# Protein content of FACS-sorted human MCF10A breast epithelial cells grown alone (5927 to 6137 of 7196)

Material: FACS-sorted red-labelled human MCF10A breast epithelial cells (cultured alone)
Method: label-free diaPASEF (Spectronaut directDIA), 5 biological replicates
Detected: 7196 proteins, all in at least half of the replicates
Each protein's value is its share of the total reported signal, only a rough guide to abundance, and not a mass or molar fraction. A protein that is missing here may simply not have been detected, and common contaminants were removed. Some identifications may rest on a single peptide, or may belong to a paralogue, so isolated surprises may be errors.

Interferon regulatory factor 2-binding protein 1 (IRF2BP1) [Q8IU81]: 8 ppm; COMM domain-containing protein 5 (COMMD5) [Q9GZQ3]: 8 ppm; Centrosome-associated protein 350 (CEP350) [Q5VT06]: 8 ppm; Glycoprotein endo-alpha-1,2-mannosidase (MANEA) [Q5SRI9]: 8 ppm; Probable ATP-dependent RNA helicase DHX35 (DHX35) [Q9H5Z1]: 8 ppm; A-kinase anchor protein 10, mitochondrial (AKAP10) [O43572]: 7.9 ppm; Cytochrome b5 reductase 4 (CYB5R4) [Q7L1T6]: 7.9 ppm; Nuclear receptor subfamily 2 group F member 6 (NR2F6) [P10588]: 7.9 ppm; Tubulin-specific chaperone cofactor E-like protein (TBCEL) [Q5QJ74]: 7.9 ppm; Partitioning defective 6 homolog gamma (PARD6G) [Q9BYG4]: 7.9 ppm; E3 SUMO-protein ligase PIAS2 (PIAS2) [O75928]: 7.9 ppm; Methyltransferase-like 26 (METTL26) [Q96S19]: 7.9 ppm; Polycomb protein SUZ12 (SUZ12) [Q15022]: 7.9 ppm; Biotinidase (BTD) [P43251]: 7.9 ppm; Bcl-2-like protein 1 (BCL2L1) [Q07817]: 7.9 ppm; Biorientation of chromosomes in cell division protein 1 (BOD1) [Q96IK1]: 7.9 ppm; RAB6A-GEF complex partner protein 2 (RGP1) [Q92546]: 7.9 ppm; Transmembrane protein 102 (TMEM102) [Q8N9M5]: 7.9 ppm; Syntaxin-binding protein 1 (STXBP1) [P61764]: 7.9 ppm; Tubulin--tyrosine ligase (TTL) [Q8NG68]: 7.9 ppm; T-cell immunomodulatory protein (ITFG1) [Q8TB96]: 7.9 ppm; Retinitis pigmentosa 9 protein (RP9) [Q8TA86]: 7.9 ppm.
Putative RNA-binding protein Luc7-like 1 (LUC7L) [Q9NQ29]: 7.9 ppm; Ubiquitin domain-containing protein 2 (UBTD2) [Q8WUN7]: 7.9 ppm; Autophagy-related protein 101 (ATG101) [Q9BSB4]: 7.8 ppm; Cyclin-A2 (CCNA2) [P20248]: 7.8 ppm; Oncostatin-M-specific receptor subunit beta (OSMR) [Q99650]: 7.8 ppm; Protein SPT2 homolog (SPTY2D1) [Q68D10]: 7.8 ppm; Lysine-specific demethylase RSBN1L (RSBN1L) [Q6PCB5]: 7.8 ppm; Protocadherin Fat 1 (FAT1) [Q14517]: 7.8 ppm; DDB1- and CUL4-associated factor 11 (DCAF11) [Q8TEB1]: 7.8 ppm; Cip1-interacting zinc finger protein (CIZ1) [Q9ULV3]: 7.8 ppm; E3 ubiquitin-protein ligase Midline-1 (MID1) [O15344]: 7.8 ppm; Zinc finger protein 512B (ZNF512B) [Q96KM6]: 7.8 ppm; E3 ubiquitin-protein ligase Hakai (CBLL1) [Q75N03]: 7.8 ppm; Zinc finger protein basonuclin-1 (BNC1) [Q01954]: 7.8 ppm; Inactive tyrosine-protein kinase PRAG1 (PRAG1) [Q86YV5]: 7.8 ppm; Fanconi anemia group D2 protein (FANCD2) [Q9BXW9]: 7.8 ppm; Sorbin and SH3 domain-containing protein 2 (SORBS2) [O94875]: 7.8 ppm; AN1-type zinc finger protein 6 (ZFAND6) [Q6FIF0]: 7.8 ppm; Tripartite motif-containing protein 3 (TRIM3) [O75382]: 7.8 ppm; Basic helix-loop-helix ARNT-like protein 1 (BMAL1) [O00327]: 7.8 ppm; DNA polymerase epsilon subunit 4 (POLE4) [Q9NR33]: 7.8 ppm; Zinc finger protein RFP (TRIM27) [P14373]: 7.8 ppm.
Kelch-like protein 42 (KLHL42) [Q9P2K6]: 7.8 ppm; Fanconi anemia group I protein (FANCI) [Q9NVI1]: 7.8 ppm; Leucine-rich repeat transmembrane protein FLRT3 (FLRT3) [Q9NZU0]: 7.8 ppm; Mediator of RNA polymerase II transcription subunit 13 (MED13) [Q9UHV7]: 7.7 ppm; Protein C3orf33 (C3orf33) [Q6P1S2]: 7.7 ppm; Protein KHNYN (KHNYN) [O15037]: 7.7 ppm; Metal transporter CNNM3 (CNNM3) [Q8NE01]: 7.7 ppm; Rac GTPase-activating protein 1 (RACGAP1) [Q9H0H5]: 7.7 ppm; Chromosome-associated kinesin KIF4A (KIF4A) [O95239]: 7.7 ppm; Pre-B-cell leukemia transcription factor 2 (PBX2) [P40425]: 7.7 ppm; Glutathione S-transferase C-terminal domain-containing protein (GSTCD) [Q8NEC7]: 7.7 ppm; Ras-related protein Rab-44 (RAB44) [Q7Z6P3]: 7.7 ppm; Transforming growth factor-beta receptor-associated protein 1 (TGFBRAP1) [Q8WUH2]: 7.7 ppm; NAD kinase (NADK) [O95544]: 7.7 ppm; DmX-like protein 2 (DMXL2) [Q8TDJ6]: 7.7 ppm; Bromodomain-containing protein 1 (BRD1) [O95696]: 7.7 ppm; Deoxynucleotidyltransferase terminal-interacting protein 1 (DNTTIP1) [Q9H147]: 7.7 ppm; COMM domain-containing protein 6 (COMMD6) [Q7Z4G1]: 7.7 ppm; HEAT repeat-containing protein 6 (HEATR6) [Q6AI08]: 7.7 ppm; Trans-3-hydroxy-L-proline dehydratase (L3HYPDH) [Q96EM0]: 7.7 ppm; LIM domain only protein 7 (LMO7) [Q8WWI1]: 7.7 ppm; Calpain-15 (CAPN15) [O75808]: 7.7 ppm.
Fas apoptotic inhibitory molecule 1 (FAIM) [Q9NVQ4]: 7.7 ppm; 5'-nucleotidase domain-containing protein 3 (NT5DC3) [Q86UY8]: 7.7 ppm; Rabenosyn-5 (RBSN) [Q9H1K0]: 7.6 ppm; Glutathione hydrolase 5 proenzyme (GGT5) [P36269]: 7.6 ppm; Serine/threonine-protein phosphatase 2A regulatory subunit B'' subunit gamma (PPP2R3C) [Q969Q6]: 7.6 ppm; Glycerol kinase 5 (GK5) [Q6ZS86]: 7.6 ppm; Long-chain fatty acid transport protein 6 (SLC27A6) [Q9Y2P4]: 7.6 ppm; Mitochondrial sodium/calcium exchanger protein (SLC8B1) [Q6J4K2]: 7.6 ppm; CD99 antigen (CD99) [P14209]: 7.6 ppm; Endoplasmic reticulum lectin 1 (ERLEC1) [Q96DZ1]: 7.6 ppm; NADH dehydrogenase [ubiquinone] 1 alpha subcomplex subunit 5 (NDUFA5) [Q16718]: 7.6 ppm; Protein FAM76B (FAM76B) [Q5HYJ3]: 7.6 ppm; Ribosome quality control complex subunit TCF25 (TCF25) [Q9BQ70]: 7.6 ppm; Zinc finger SWIM domain-containing protein 8 (ZSWIM8) [A7E2V4]: 7.6 ppm; NEDD4-binding protein 2 (N4BP2) [Q86UW6]: 7.6 ppm; Bcl-2-like protein 2 (BCL2L2) [Q92843]: 7.6 ppm; Chromatin assembly factor 1 subunit A (CHAF1A) [Q13111]: 7.6 ppm; Carboxyl-terminal PDZ ligand of neuronal nitric oxide synthase protein (NOS1AP) [O75052]: 7.6 ppm; Protein MIS12 homolog (MIS12) [Q9H081]: 7.6 ppm; Glucocorticoid modulatory element-binding protein 1 (GMEB1) [Q9Y692]: 7.6 ppm; Epithelial membrane protein 3 (EMP3) [P54852]: 7.6 ppm; Protein FAM107B (FAM107B) [Q9H098]: 7.6 ppm.
LYR motif-containing protein 1 (LYRM1) [O43325]: 7.6 ppm; Transgelin (TAGLN) [Q01995]: 7.6 ppm; Zinc finger and BTB domain-containing protein 1 (ZBTB1) [Q9Y2K1]: 7.6 ppm; Probable ATP-dependent RNA helicase DHX34 (DHX34) [Q14147]: 7.6 ppm; Inhibitor of growth protein 2 (ING2) [Q9H160]: 7.5 ppm; ATP synthase subunit s, mitochondrial (DMAC2L) [Q99766]: 7.5 ppm; Thiamine-triphosphatase (THTPA) [Q9BU02]: 7.5 ppm; Peptidyl-tRNA hydrolase (PTRH1) [Q86Y79]: 7.5 ppm; Membrane progestin receptor gamma (PAQR5) [Q9NXK6]: 7.5 ppm; Ras-related protein Rab-4B (RAB4B) [P61018]: 7.5 ppm; Palmitoyltransferase ZDHHC3 (ZDHHC3) [Q9NYG2]: 7.5 ppm; mRNA (2'-O-methyladenosine-N(6)-)-methyltransferase (PCIF1) [Q9H4Z3]: 7.5 ppm; Tissue-type plasminogen activator (PLAT) [P00750]: 7.5 ppm; Cytochrome c oxidase assembly protein COX18, mitochondrial (COX18) [Q8N8Q8]: 7.5 ppm; EGF-containing fibulin-like extracellular matrix protein 1 (EFEMP1) [Q12805]: 7.5 ppm; Ribonuclease P protein subunit p40 (RPP40) [O75818]: 7.5 ppm; Snurportin-1 (SNUPN) [O95149]: 7.5 ppm; Mitotic-spindle organizing protein 2B (MZT2B/MZT2A) [Q6NZ67]: 7.5 ppm; Calmodulin-regulated spectrin-associated protein 1 (CAMSAP1) [Q5T5Y3]: 7.5 ppm; Vacuolar ATPase assembly protein VMA12 (VMA12) [Q8N511]: 7.5 ppm; FGFR1 oncogene partner 2 (FGFR1OP2) [Q9NVK5]: 7.5 ppm; Solute carrier family 25 member 44 (SLC25A44) [Q96H78]: 7.5 ppm.
Ras-related C3 botulinum toxin substrate 3 (RAC3) [P60763]: 7.5 ppm; tRNA pseudouridine synthase-like 1 (PUSL1) [Q8N0Z8]: 7.5 ppm; Kinetochore protein Nuf2 (NUF2) [Q9BZD4]: 7.5 ppm; Nuclear receptor 2C2-associated protein (NR2C2AP) [Q86WQ0]: 7.5 ppm; Interleukin-1 receptor-associated kinase 1 (IRAK1) [P51617]: 7.5 ppm; KICSTOR complex protein ITFG2 (ITFG2) [Q969R8]: 7.5 ppm; TATA element modulatory factor (TMF1) [P82094]: 7.5 ppm; BH3-interacting domain death agonist (BID) [P55957]: 7.5 ppm; WASH complex subunit 3 (WASHC3) [Q9Y3C0]: 7.5 ppm; BRCA1-A complex subunit Abraxas 1 (ABRAXAS1) [Q6UWZ7]: 7.4 ppm; Putative hydroxypyruvate isomerase (HYI) [Q5T013]: 7.4 ppm; Serine/threonine/tyrosine-interacting protein (STYX) [Q8WUJ0]: 7.4 ppm; Attractin (ATRN) [O75882]: 7.4 ppm; Excitatory amino acid transporter 1 (SLC1A3) [P43003]: 7.4 ppm; ASNSD1 upstream open reading frame protein (ASDURF) [L0R819]: 7.4 ppm; Tetratricopeptide repeat protein 21B (TTC21B) [Q7Z4L5]: 7.4 ppm; Centrosomal protein of 85 kDa (CEP85) [Q6P2H3]: 7.4 ppm; Pre-mRNA cleavage complex 2 protein Pcf11 (PCF11) [O94913]: 7.4 ppm; RNA-binding E3 ubiquitin-protein ligase MEX3C (MEX3C) [Q5U5Q3]: 7.4 ppm; BTB/POZ domain-containing protein KCTD1 (KCTD1) [Q719H9]: 7.4 ppm; Histone acetyltransferase KAT8 (KAT8) [Q9H7Z6]: 7.4 ppm; 1-phosphatidylinositol 3-phosphate 5-kinase (PIKFYVE) [Q9Y2I7]: 7.4 ppm.
Transcriptional-regulating factor 1 (TRERF1) [Q96PN7]: 7.4 ppm; Probable ribonuclease ZC3H12C (ZC3H12C) [Q9C0D7]: 7.4 ppm; Rho family-interacting cell polarization regulator 1 (RIPOR1) [Q6ZS17]: 7.4 ppm; Furin (FURIN) [P09958]: 7.4 ppm; Activity-dependent neuroprotector homeobox protein 2 (ADNP2) [Q6IQ32]: 7.4 ppm; Zinc finger and BTB domain-containing protein 21 (ZBTB21) [Q9ULJ3]: 7.4 ppm; Type II inositol 1,4,5-trisphosphate 5-phosphatase (INPP5B) [P32019]: 7.4 ppm; Transforming growth factor beta-1-induced transcript 1 protein (TGFB1I1) [O43294]: 7.3 ppm; Neuropilin-1 (NRP1) [O14786]: 7.3 ppm; Histone deacetylase 4 (HDAC4) [P56524]: 7.3 ppm; Cardiolipin synthase (CMP-forming) (CRLS1) [Q9UJA2]: 7.3 ppm; Cryptochrome-1 (CRY1) [Q16526]: 7.3 ppm; Gamma-tubulin complex component 5 (TUBGCP5) [Q96RT8]: 7.3 ppm; p53 and DNA damage-regulated protein 1 (PDRG1) [Q9NUG6]: 7.3 ppm; Zinc finger MYND domain-containing protein 11 (ZMYND11) [Q15326]: 7.3 ppm; Allograft inflammatory factor 1-like (AIF1L) [Q9BQI0]: 7.3 ppm; Mitochondrial ribosome-associated GTPase 2 (MTG2) [Q9H4K7]: 7.3 ppm; Rab-3A-interacting protein (RAB3IP) [Q96QF0]: 7.3 ppm; Constitutive coactivator of peroxisome proliferator-activated receptor gamma (FAM120B) [Q96EK7]: 7.3 ppm; Histone-lysine N-methyltransferase 2A (KMT2A) [Q03164]: 7.3 ppm; Chloride intracellular channel protein 2 (CLIC2) [O15247]: 7.3 ppm; CD276 antigen (CD276) [Q5ZPR3]: 7.3 ppm.
Ras-related protein Rab-30 (RAB30) [Q15771]: 7.3 ppm; Protein-lysine 6-oxidase (LOX) [P28300]: 7.3 ppm; Small integral membrane protein 20 (SMIM20) [Q8N5G0]: 7.3 ppm; Chromosome transmission fidelity protein 8 homolog (CHTF8) [P0CG13]: 7.3 ppm; Monoacylglycerol lipase ABHD6 (ABHD6) [Q9BV23]: 7.3 ppm; Roquin-2 (RC3H2) [Q9HBD1]: 7.3 ppm; Transcription factor RelB (RELB) [Q01201]: 7.3 ppm; Zinc finger protein with KRAB and SCAN domains 1 (ZKSCAN1) [P17029]: 7.3 ppm; Trinucleotide repeat-containing gene 6A protein (TNRC6A) [Q8NDV7]: 7.2 ppm; Tensin-2 (TNS2) [Q63HR2]: 7.2 ppm; Protein mono-ADP-ribosyltransferase PARP14 (PARP14) [Q460N5]: 7.2 ppm; Shiftless antiviral inhibitor of ribosomal frameshifting protein (SHFL) [Q9NUL5]: 7.2 ppm; Plexin domain-containing protein 2 (PLXDC2) [Q6UX71]: 7.2 ppm; Lymphoid-specific helicase (HELLS) [Q9NRZ9]: 7.2 ppm; NAD-dependent protein deacetylase sirtuin-2 (SIRT2) [Q8IXJ6]: 7.2 ppm; Interferon regulatory factor 2 (IRF2) [P14316]: 7.2 ppm; Ubiquitin carboxyl-terminal hydrolase 32 (USP32) [Q8NFA0]: 7.2 ppm; N-acetylgalactosamine-6-sulfatase (GALNS) [P34059]: 7.2 ppm; Insulin receptor substrate 2 (IRS2) [Q9Y4H2]: 7.2 ppm; HAUS augmin-like complex subunit 4 (HAUS4) [Q9H6D7]: 7.2 ppm; Serine/threonine-protein kinase/endoribonuclease IRE1 (ERN1) [O75460]: 7.2 ppm; Protein FAM234B (FAM234B) [A2RU67]: 7.2 ppm.
F-box/LRR-repeat protein 16 (FBXL16) [Q8N461]: 7.2 ppm; Uncharacterized protein C19orf47 (C19orf47) [Q8N9M1]: 7.2 ppm; Mth938 domain-containing protein (AAMDC) [Q9H7C9]: 7.2 ppm; GPI alpha-1,2-mannosyltransferase 3 (PIGB) [Q92521]: 7.2 ppm; Neurobeachin-like protein 1 (NBEAL1) [Q6ZS30]: 7.2 ppm; Transmembrane protein 115 (TMEM115) [Q12893]: 7.2 ppm; Sorting nexin-24 (SNX24) [Q9Y343]: 7.2 ppm; Small glutamine-rich tetratricopeptide repeat-containing protein beta (SGTB) [Q96EQ0]: 7.2 ppm; Protein ZNF365 (ZNF365) [Q70YC5]: 7.2 ppm; Actin-binding protein WASF3 (WASF3) [Q9UPY6]: 7.2 ppm; Nucleoside diphosphate phosphatase ENTPD5 (ENTPD5) [O75356]: 7.2 ppm; ATP-binding cassette sub-family C member 5 (ABCC5) [O15440]: 7.2 ppm; Early growth response protein 1 (EGR1) [P18146]: 7.2 ppm; Protein phosphatase 1 regulatory subunit 16A (PPP1R16A) [Q96I34]: 7.2 ppm; R3H domain-containing protein 1 (R3HDM1) [Q15032]: 7.2 ppm; 5-taurinomethyluridine-[tRNA] synthase subunit GTPB3, mitochondrial (GTPBP3) [Q969Y2]: 7.1 ppm; Mediator of RNA polymerase II transcription subunit 26 (MED26) [O95402]: 7.1 ppm; Mothers against decapentaplegic homolog 1 (SMAD1) [Q15797]: 7.1 ppm; Rho GTPase-activating protein 27 (ARHGAP27) [Q6ZUM4]: 7.1 ppm; Band 4.1-like protein 5 (EPB41L5) [Q9HCM4]: 7.1 ppm; Probable phospholipid-transporting ATPase IIB (ATP9B) [O43861]: 7.1 ppm; von Willebrand factor A domain-containing protein 5A (VWA5A) [O00534]: 7.1 ppm.
DNA polymerase epsilon catalytic subunit A (POLE) [Q07864]: 7.1 ppm; Protein arginine N-methyltransferase 7 (PRMT7) [Q9NVM4]: 7.1 ppm; WD repeat-containing protein 35 (WDR35) [Q9P2L0]: 7.1 ppm; Basement membrane-specific heparan sulfate proteoglycan core protein (HSPG2) [P98160]: 7.1 ppm; Mediator of RNA polymerase II transcription subunit 13-like (MED13L) [Q71F56]: 7.1 ppm; WW domain-containing oxidoreductase (WWOX) [Q9NZC7]: 7.1 ppm; WD repeat and coiled-coil-containing protein (WDCP) [Q9H6R7]: 7.1 ppm; Inositol polyphosphate-4-phosphatase type I A (INPP4A) [Q96PE3]: 7.1 ppm; Ras-specific guanine nucleotide-releasing factor RalGPS2 (RALGPS2) [Q86X27]: 7.1 ppm; Protein PET100 homolog, mitochondrial (PET100) [P0DJ07]: 7.1 ppm; Transcription factor 7 (TCF7) [P36402]: 7.1 ppm; Autophagy-related protein 2 homolog B (ATG2B) [Q96BY7]: 7.1 ppm; E3 ubiquitin-protein ligase RNF5 (RNF5) [Q99942]: 7.1 ppm.